# Macaca mulatta IDH2, isocitrate dehydrogenase (NADP(+))

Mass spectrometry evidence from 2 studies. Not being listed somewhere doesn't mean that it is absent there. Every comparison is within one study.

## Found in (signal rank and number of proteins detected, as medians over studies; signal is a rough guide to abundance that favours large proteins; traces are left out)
* hippocampus; #210 of 5800 (1 study)
* primary visual cortex; #110 of 1200 (1 study)
* skin of back; #230 of 5300 (1 study)
* cecum; #260 of 6500 (1 study)
* entorhinal cortex; #120 of 1300 (1 study)
* dorsolateral prefrontal cortex; #120 of 1100 (1 study)
* ileocecum; #390 of 5300 (1 study)
* lung; #450 of 6200 (1 study)
* aortic arch; #630 of 4800 (1 study)
* ovary; #820 of 4400 (1 study)
* uterus; #890 of 4800 (1 study)